# HTH-type transcriptional repressor AllR (allR), Escherichia coli [P0ACN4]

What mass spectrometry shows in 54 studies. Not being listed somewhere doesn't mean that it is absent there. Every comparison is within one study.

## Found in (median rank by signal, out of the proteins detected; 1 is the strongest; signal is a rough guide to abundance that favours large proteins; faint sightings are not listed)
cultured cells (Escherichia coli with Escherichia virus T7) [no. 980 of 2700 (1 study)]
cultured cells (Escherichia coli with Escherichia phage hildybeyeler) [no. 980 of 2400 (1 study)]
cultured cells [no. 910 of 1900 (46 studies, middle half 780 to 1100)]
biofilm [no. 1500 of 2400 (1 study)]

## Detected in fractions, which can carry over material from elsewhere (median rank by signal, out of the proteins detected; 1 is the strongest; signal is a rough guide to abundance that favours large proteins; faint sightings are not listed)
cultured cells, soluble high molecular weight fraction [no. 370 of 1800 (1 study)]
cultured cells, soluble fraction [no. 610 of 2100 (1 study)]

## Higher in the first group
K4M* strain vs K4e parental strain, in engineered formatotrophic Escherichia coli K4 strains: 2.1× (n=3)
EPEC-1 infection (2 h) vs uninfected, in human SNU-C5 colorectal cancer cells: 9× (n=2)
EPEC-2 infection (2 h) vs uninfected, in human SNU-C5 colorectal cancer cells: 7× (n=2)
EPEC-1 TirAA infection (2 h) vs uninfected, in human SNU-C5 colorectal cancer cells: 10× (n=2)

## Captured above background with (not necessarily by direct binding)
RpoB-SPA pull-down vs untagged K12 mock pull-down, in anti-FLAG pull-downs from Escherichia coli K12 lysate with TEV elution: 40× (n=3, technical repeats)
RpoC-3xFLAG pull-down vs no-FLAG control pull-down, in anti-FLAG pull-downs from formaldehyde-crosslinked Escherichia coli MG1655 cultures: 3.6× (n=3)
DXPS-ABP 1 adduct pull-down vs biotin control, in pull-downs from Escherichia coli MG1655 lysate with immobilized DXPS-ABP 1 adducts: 2.3× (n=3, technical repeats)

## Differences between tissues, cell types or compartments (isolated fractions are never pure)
outer membrane vesicles vs parent whole bacteria, in Escherichia coli cultured cells: 14× higher (n=3)